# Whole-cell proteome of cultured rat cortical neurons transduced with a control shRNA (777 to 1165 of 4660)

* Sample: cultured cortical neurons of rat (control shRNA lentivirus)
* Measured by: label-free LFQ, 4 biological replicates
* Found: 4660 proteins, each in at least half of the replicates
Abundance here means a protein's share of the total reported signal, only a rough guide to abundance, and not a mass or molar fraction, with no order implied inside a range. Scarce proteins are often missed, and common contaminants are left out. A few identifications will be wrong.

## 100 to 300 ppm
A0A0G2K9K5; Aak1 (AP2-associated protein kinase 1); Abce1 (ATP binding cassette subfamily E member 1); Abi1 (Abl interactor 1); Abr (Active breakpoint cluster region-related protein); Acaa2 (3-ketoacyl-CoA thiolase, mitochondrial); Aco1 (Cytoplasmic aconitate hydratase); Acsbg1 (Long-chain-fatty-acid--CoA ligase ACSBG1); Actn1 (Alpha-actinin-1); Actr10 (Actin-related protein 10); Adh5 (Alcohol dehydrogenase class-3); Adsl (Adenylosuccinate lyase); Afdn (Afadin); Agk (Acylglycerol kinase, mitochondrial); Ahcyl2 (Adenosylhomocysteinase); Aimp1 (Aminoacyl tRNA synthetase complex-interacting multifunctional protein 1); Ak3 (GTP:AMP phosphotransferase AK3, mitochondrial); Aldh1l2 (10-formyltetrahydrofolate dehydrogenase); Aldh4a1 (Delta-1-pyrroline-5-carboxylate dehydrogenase, mitochondrial); Aldh5a1 (Succinate-semialdehyde dehydrogenase, mitochondrial); Aldh9a1 (4-trimethylaminobutyraldehyde dehydrogenase); Alyref (Aly/REF export factor); Ampd2 (AMP deaminase 2); Anp32b (Acidic leucine-rich nuclear phosphoprotein 32 family member B); Anp32e (Acidic leucine-rich nuclear phosphoprotein 32 family member E); Anxa5 (Annexin A5); Anxa6 (Annexin A6).
Ap1b1 (AP-1 complex subunit beta-1); Api5 (Apoptosis inhibitor 5); App (Amyloid-beta precursor protein); Arcn1 (Coatomer subunit delta); Arf4 (ADP-ribosylation factor 4); Arf5 (ADP-ribosylation factor 5); Arhgap1 (Rho GTPase activating protein 1); Arpc4; Arpc5 (Actin-related protein 2/3 complex subunit 5); Asrgl1 (Isoaspartyl peptidase/L-asparaginase); Atad1 (Outer mitochondrial transmembrane helix translocase); Atad3a (ATPase family AAA domain-containing protein 3A); Atl1 (Atlastin-1); Atp2b2 (Plasma membrane calcium-transporting ATPase 2); Atp5if1 (ATPase inhibitor, mitochondrial); Atp5me (ATP synthase F(0) complex subunit e, mitochondrial); Atp5mf (ATP synthase F(0) complex subunit f, mitochondrial); Atp6v1f (V-type proton ATPase subunit F); Atxn2l (Atxn2l protein); Bcat1 (Branched-chain-amino-acid aminotransferase, cytosolic); Blmh (Bleomycin hydrolase); Blvrb; Bpnt1 (3'(2'),5'-bisphosphate nucleotidase 1); Bsg (Basigin); Bsn (Protein bassoon); Bzw1 (eIF5-mimic protein 2); Cad (Multifunctional protein CAD).
Calb2 (Calretinin); Camk2g (Calcium/calmodulin-dependent protein kinase type II subunit gamma); Capn2 (Calpain-2 catalytic subunit); Carhsp1 (Calcium-regulated heat stable protein 1); Cbr1 (Carbonyl reductase [NADPH] 1); Cbx3 (Chromobox 3); Cbx5 (Cbx5 protein); Ccar1 (Cell division cycle and apoptosis regulator protein 1); Cd47 (Leukocyte surface antigen CD47); Cdc37 (Hsp90 co-chaperone Cdc37); Cdk5 (Cyclin-dependent kinase 5); Cep170 (Centrosomal protein of 170 kDa); Chd4 (Chromodomain-helicase-DNA-binding protein 4); Chl1 (Neural cell adhesion molecule L1-like protein); Chmp4b (Charged multivesicular body protein 4B); Chordc1 (Cysteine and histidine-rich domain-containing protein 1); Clasp1 (Cytoplasmic linker associated protein 1); Clip1 (CAP-Gly domain-containing linker protein 1); Clu (Clusterin); Cnbp (CCHC-type zinc finger nucleic acid binding protein); Cndp2 (Cytosolic non-specific dipeptidase); Cnot1 (CCR4-NOT transcription complex, subunit 1); Cops2 (COP9 signalosome complex subunit 2); Cops3 (COP9 signalosome complex subunit 3); Cops4 (COP9 signalosome complex subunit 4); Cox6b1 (Cytochrome c oxidase subunit 6B1); Cox6c2 (Cytochrome c oxidase subunit 6C-2).
Cox7a2 (Cytochrome c oxidase subunit 7A2, mitochondrial); Csde1 (Cold shock domain-containing protein E1); Cse1l (Exportin-2); Csnk2a2 (Casein kinase II subunit alpha); Csnk2b (Casein kinase II subunit beta); Ctbp1 (C-terminal-binding protein 1); Ctnna2 (Catenin alpha-2); Cul3 (Cullin-3); Cyb5b (Cytochrome b5 type B); Cycs (Cytochrome c, somatic); Cyrib (Fam49b protein); Ddb1 (DNA damage-binding protein 1); Ddost (Dolichyl-diphosphooligosaccharide--protein glycosyltransferase 48 kDa subunit); Ddt (D-dopachrome decarboxylase); Dhx15 (RNA helicase); Dhx30 (ATP-dependent RNA helicase DHX30); Dmxl2 (Dmx-like 2); Dnajb11 (DnaJ homolog subfamily B member 11); Dnajc6 (Auxilin); Dnm2 (Dynamin-2); Dpp3 (Dipeptidyl peptidase 3); Dst (Dystonin); Dync1li2 (Cytoplasmic dynein 1 light intermediate chain 2); Dynll2 (Dynein light chain 2, cytoplasmic); Dynlt1 (Dynein light chain Tctex-type 1); Eci1 (Enoyl-CoA delta isomerase 1, mitochondrial); Eea1 (Early endosome antigen 1).
Eif1 (Eukaryotic translation initiation factor 1); Eif2s2; Eif3b (Eukaryotic translation initiation factor 3 subunit B); Eif3d (Eukaryotic translation initiation factor 3 subunit D); Eif3f (Eukaryotic translation initiation factor 3 subunit F); Eif3g (Eukaryotic translation initiation factor 3 subunit G); Eif4a3 (Eukaryotic initiation factor 4A-III); Eif4b (Eukaryotic translation initiation factor 4B); Eif4g2; Eif4g3 (Eukaryotic translation initiation factor 4 gamma, 3); Eif4h (Eukaryotic translation initiation factor 4H); Eif5 (Eukaryotic translation initiation factor 5); Elob (Elongin-B); Eloc (Elongin-C); Elp1 (Elongator complex protein 1); Eps15l1 (Epidermal growth factor receptor substrate 15-like 1); Erlin2 (Erlin-2); Erp44; Esd (S-formylglutathione hydrolase); Etfa (Electron transfer flavoprotein subunit alpha, mitochondrial); Etfb (Electron transfer flavoprotein subunit beta); Farsa (Phenylalanine--tRNA ligase alpha subunit); Fdps (Farnesyl pyrophosphate synthase); Flnb (Filamin B); Flot2 (Flotillin-2); Fsd1 (Fibronectin type III and SPRY domain-containing protein 1); Fsd1l (Fibronectin type III and SPRY domain containing 1-like).
Fyn (Tyrosine-protein kinase Fyn); G3bp1 (Ras GTPase-activating protein-binding protein 1); Gaa (Lysosomal alpha-glucosidase); Gapvd1 (GTPase activating protein and VPS9 domains 1); Gba (Glucosylceramidase); Gclc (Glutamate--cysteine ligase catalytic subunit); Gdap1 (Ganglioside-induced differentiation-associated protein 1); Gdpd1 (Lysophospholipase D GDPD1); Get3 (ATPase Get3); Gldc (Glycine cleavage system P protein); Glg1 (Golgi apparatus protein 1); Glod4 (Glyoxalase domain-containing protein 4); Gmfb (Glia maturation factor beta); Gmps (GMP synthase [glutamine-hydrolyzing]); Gna11 (Guanine nucleotide-binding protein subunit alpha-11); Gnas (Guanine nucleotide-binding protein G(s) subunit alpha isoforms short); Gnaz (Guanine nucleotide-binding protein G(z) subunit alpha); Gpc1 (Glypican-1); Gphn (Gephyrin); Grb2 (Growth factor receptor-bound protein 2); Gripap1 (GRIP1-associated protein 1); Grpel1 (GrpE protein homolog 1, mitochondrial); Gsk3a (Glycogen synthase kinase-3 alpha); Gspt1 (G1 to S phase transition 1); Gsta3 (Glutathione S-transferase alpha-3); H1-0 (Histone H1.0); Hdlbp (Vigilin).
Hectd4; Hgs (Hepatocyte growth factor-regulated tyrosine kinase substrate); Hip1 (Huntingtin interacting protein 1); Hnrnph2 (Heterogeneous nuclear ribonucleoprotein H2); Hnrnph3 (Heterogeneous nuclear ribonucleoprotein H3); Homer1 (Homer protein homolog 1); Hpcal1 (Hippocalcin-like protein 1); Hprt1 (Hypoxanthine-guanine phosphoribosyltransferase); Hsbp1 (Heat shock factor-binding protein 1); Hsd17b4 (Peroxisomal multifunctional enzyme type 2); Ide (Insulin-degrading enzyme); Idh3g (Isocitrate dehydrogenase [NAD] subunit gamma 1, mitochondrial); Igsf3 (Immunoglobulin superfamily member 3); Ilf2 (Interleukin enhancer-binding factor 2); Impa1 (Inositol monophosphatase 1); Impdh2 (Inosine-5'-monophosphate dehydrogenase 2); Ipo4 (Importin 4); Ipo7 (Importin 7); Irgq; Ivd (Isovaleryl-CoA dehydrogenase, mitochondrial); Kif21b (Kinesin-like protein KIF21B); Kif3a (Kinesin-like protein); Kif3b (Kinesin-like protein); Kpna3 (Importin subunit alpha); Lin7a (Protein lin-7 homolog A); Lmnb2 (Lamin B2); Lrrc47 (Leucine rich repeat containing 47).
Luc7l2 (RNA-binding protein Luc7-like); Mapk3 (Mitogen-activated protein kinase 3); Mapre3 (Microtubule-associated protein RP/EB family member 3); Me1 (NADP-dependent malic enzyme); Me2 (Malic enzyme); Mgst3 (Microsomal glutathione S-transferase 3); Mrpl12 (Large ribosomal subunit protein bL12m); Mtch2 (Mitochondrial carrier 2); Mtcl3 (MTCL family member 3); Mthfd1 (C-1-tetrahydrofolate synthase, cytoplasmic); Mthfd1l (Monofunctional C1-tetrahydrofolate synthase, mitochondrial); Mybbp1a (Myb-binding protein 1A); Naa15 (N(alpha)-acetyltransferase 15, NatA auxiliary subunit); Naca (Naca protein); Naga (Alpha-N-acetylgalactosaminidase); Nans (N-acetylneuraminate-9-phosphate synthase); Napg (Gamma-soluble NSF attachment protein); Nav1 (Neuron navigator 1); Ncald (Neurocalcin-delta); Ndrg3 (Protein NDRG3); Ndufa2 (NADH dehydrogenase [ubiquinone] 1 alpha subcomplex subunit 2); Ndufa4; Ndufa9 (NADH dehydrogenase [ubiquinone] 1 alpha subcomplex subunit 9, mitochondrial); Ndufb8 (NADH dehydrogenase [ubiquinone] 1 beta subcomplex subunit 8, mitochondrial); Ndufb9 (NADH dehydrogenase [ubiquinone] 1 beta subcomplex subunit 9); Ndufs4 (NADH dehydrogenase [ubiquinone] iron-sulfur protein 4, mitochondrial); Ndufs7.
Nedd4l (HECT-type E3 ubiquitin transferase); Nefl (Neurofilament light polypeptide); Nmt2 (Glycylpeptide N-tetradecanoyltransferase); Nnt (NAD(P) transhydrogenase, mitochondrial); Nomo1 (Nodal modulator 1); Nop58 (Nucleolar protein 58); Nptn (Neuroplastin); Nqo1 (NAD(P)H dehydrogenase [quinone] 1); Nrcam (Neuronal cell adhesion molecule); Numa1 (Nuclear mitotic apparatus protein 1); Nutf2 (Nuclear transport factor 2); Pacs1 (Phosphofurin acidic cluster sorting protein 1); Paics (Bifunctional phosphoribosylaminoimidazole carboxylase/phosphoribosylaminoimidazole succinocarboxamide synthetase); Pak1 (Serine/threonine-protein kinase PAK 1); Pcdh1 (Protocadherin 1); Pcmt1 (Protein-L-isoaspartate(D-aspartate) O-methyltransferase); Pdap1 (28 kDa heat- and acid-stable phosphoprotein); Pdcd6ip (Programmed cell death 6-interacting protein); Pde2a (cGMP-dependent 3',5'-cyclic phosphodiesterase); Pdhx (Dihydrolipoamide acetyltransferase component of pyruvate dehydrogenase complex); Pdxk (Pyridoxal kinase); Pfas (Phosphoribosylformylglycinamidine synthase); Pfdn1 (Prefoldin subunit 1); Pfdn2 (Prefoldin subunit 2); Pfdn5 (Prefoldin subunit 5); Pfdn6 (Prefoldin subunit 6); Pfkl (ATP-dependent 6-phosphofructokinase, liver type).
Pfkp (ATP-dependent 6-phosphofructokinase, platelet type); Pgm2l1 (Phosphoglucomutase 2-like 1); Pgm3 (Phosphoacetylglucosamine mutase); Pip4k2b (Phosphatidylinositol 5-phosphate 4-kinase type-2 beta); Plaa (Phospholipase A-2-activating protein); Pld3 (5'-3' exonuclease PLD3); Plxnb2 (Plexin B2); Ppm1e (Protein phosphatase 1E); Ppm1g (Protein phosphatase 1G); Ppme1 (Protein phosphatase methylesterase 1); Ppp1r7 (Protein phosphatase 1 regulatory subunit 7); Ppp2r2a (Serine/threonine-protein phosphatase 2A 55 kDa regulatory subunit B alpha isoform); Ppp2r5e (Serine/threonine-protein phosphatase 2A 56 kDa regulatory subunit); Ppp3r1 (Calcineurin subunit B type 1); Ppp5c (Serine/threonine-protein phosphatase 5); Prkca (Protein kinase C alpha type); Prkce (Protein kinase C epsilon type); Prkra (Interferon-inducible double-stranded RNA-dependent protein kinase activator A); Prmt5 (Protein arginine N-methyltransferase 5); Prpsap2 (Phosphoribosyl pyrophosphate synthase-associated protein 2); Psma2 (Proteasome subunit alpha type-2); Psma4 (Proteasome subunit alpha type-4); Psmb5 (Proteasome subunit beta type-5); Psmb6 (Proteasome subunit beta type-6); Psmd12 (26S proteasome non-ATPase regulatory subunit 12); Psmd14; Psmd5 (26S proteasome non-ATPase regulatory subunit 5).
Psmd8 (26S proteasome non-ATPase regulatory subunit 8); Psme1 (Proteasome activator complex subunit 1); Pspc1 (Paraspeckle component 1); Ptbp2 (Polypyrimidine tract-binding protein 2); Ptma (Prothymosin alpha); Ptpn11 (Tyrosine-protein phosphatase non-receptor type 11); Pycr3 (Pyrroline-5-carboxylate reductase 3); Qdpr (Dihydropteridine reductase); Rab1b (Ras-related protein Rab-1B); Rab5c (small monomeric GTPase); Rabgap1 (RAB GTPase activating protein 1); Ranbp6 (Ran-binding protein 6); Rbbp4 (RB binding protein 4, chromatin remodeling factor like 1); Rbm14 (RNA-binding protein 14); Rbm39 (RNA-binding protein 39); Rcn1 (Reticulocalbin-1); Relch (RAB11-binding protein RELCH); Rhoa (Transforming protein RhoA); Rnf14; Rnh1 (Ribonuclease inhibitor); Rnmt (mRNA cap guanine-N(7) methyltransferase); Rnpep (Aminopeptidase B); Ro60 (RNA-binding protein RO60); Rpl13a (Large ribosomal subunit protein uL13); Rpl18a (Large ribosomal subunit protein eL20); Rpl27 (Large ribosomal subunit protein eL27); Rpl28 (Large ribosomal subunit protein eL28).
Rpl34 (Large ribosomal subunit protein eL34); Rpl36 (Large ribosomal subunit protein eL36); Rpl36a (Large ribosomal subunit protein eL42); Rpl9 (Large ribosomal subunit protein uL6); Rps10 (Small ribosomal subunit protein eS10); Rps26 (Small ribosomal subunit protein eS26); Rps28 (Small ribosomal subunit protein eS28); Rtraf (RNA transcription, translation and transport factor protein); Ruvbl2 (RuvB-like helicase); S100b (Protein S100-B); Sae1 (SUMO-activating enzyme subunit 1); Samm50 (Sorting and assembly machinery component 50 homolog); Sarm1 (NAD(+) hydrolase SARM1); Scp2 (Sterol carrier protein 2); Sec13 (Protein SEC13 homolog); Sec22b (Vesicle-trafficking protein SEC22b); Sec23ip (SEC23-interacting protein); Septin6 (Septin); Septin9 (Septin 9); Sf3a1 (Splicing factor 3A subunit 1); Sf3b2 (Splicing factor 3b, subunit 2); Sgip1 (SH3-containing GRB2-like protein 3-interacting protein 1); Sh3bgrl (SH3 domain-binding glutamic acid-rich-like protein); Sh3bgrl3 (SH3 domain-binding glutamic acid-rich-like protein 3); Sh3glb1 (Endophilin-B1); Sh3glb2 (Endophilin-B2); Shtn1 (Shootin-1).
Sirpa (Tyrosine-protein phosphatase non-receptor type substrate 1); Slc1a2 (Excitatory amino acid transporter 2); Slc1a4 (Amino acid transporter); Slc25a1 (Tricarboxylate transport protein, mitochondrial); Slc6a1 (Sodium- and chloride-dependent GABA transporter 1); Slc7a5 (Large neutral amino acids transporter small subunit 1); Smarcc2 (SWI/SNF related, matrix associated, actin dependent regulator of chromatin, subfamily c, member 2); Snrnp70; Snu13 (NHP2-like protein 1); Snx3 (Sorting nexin-3); Sod2 (Superoxide dismutase [Mn], mitochondrial); Sphk2; Srgap3 (SLIT-ROBO Rho GTPase-activating protein 3); Srp72 (Signal recognition particle subunit SRP72); Srrm2 (Serine/arginine repetitive matrix 2); Stam (Signal transducing adaptor molecule); Stoml2 (Stomatin-like protein 2, mitochondrial); Strn (Striatin); Stub1 (E3 ubiquitin-protein ligase CHIP); Suclg1 (Succinate--CoA ligase [ADP/GDP-forming] subunit alpha, mitochondrial); Sugp2 (SURP and G patch domain containing 2); Sugt1 (Protein SGT1 homolog); Sumo3 (Small ubiquitin-related modifier 3); Tagln3 (Transgelin-3); Tars1 (Threonine--tRNA ligase 1, cytoplasmic); Tbca (Tubulin-specific chaperone A); Tceal6 (Transcription elongation factor A like 3).
Tcerg1 (Transcription elongation regulator 1); Tfg (TRK-fused gene protein); Thrap3 (Thyroid hormone receptor-associated protein 3); Tiprl (TIP41-like protein); Tln2 (Talin 2); Tmem132a (Transmembrane protein 132A); Tmx4 (Thioredoxin-related transmembrane protein 4); Tnik (non-specific serine/threonine protein kinase); Top1 (DNA topoisomerase 1); Tpr (Nucleoprotein TPR); Tra2b (Transformer-2 protein homolog beta); Trim3 (Tripartite motif-containing protein 3); Tst (Thiosulfate sulfurtransferase); Ttll12 (Tubulin tyrosine ligase like 12); Tuba4a (Tubulin alpha-4A chain); Txndc5 (Thioredoxin domain-containing protein 5); Txnrd1 (Thioredoxin reductase 1, cytoplasmic); U2af1 (U2 small nuclear RNA auxiliary factor 1); U2af2 (Splicing factor U2AF subunit); Uba2 (SUMO-activating enzyme subunit 2); Ubap2l; Ube2i (SUMO-conjugating enzyme UBC9); Ube2m; Ube2o (Ubiquitin-conjugating enzyme E2O); Ube2v2 (Ubiquitin-conjugating enzyme E2 variant 2); Ubqln1 (Ubiquilin-1); Ubr4 (E3 ubiquitin-protein ligase UBR4).
Ugp2 (UTP--glucose-1-phosphate uridylyltransferase); Upf1 (Regulator of nonsense transcripts 1); Usp14 (Ubiquitin carboxyl-terminal hydrolase); Usp7 (Ubiquitin carboxyl-terminal hydrolase 7); Vcan (Versican core protein); Vcl (Vinculin); Vps26b (VPS26 retromer complex component B); Vps29 (Vacuolar protein sorting-associated protein 29); Wasf1 (Actin-binding protein WASF1); Ykt6 (Synaptobrevin homolog YKT6); Zwint (Outer kinetochore KNL1 complex subunit ZWINT).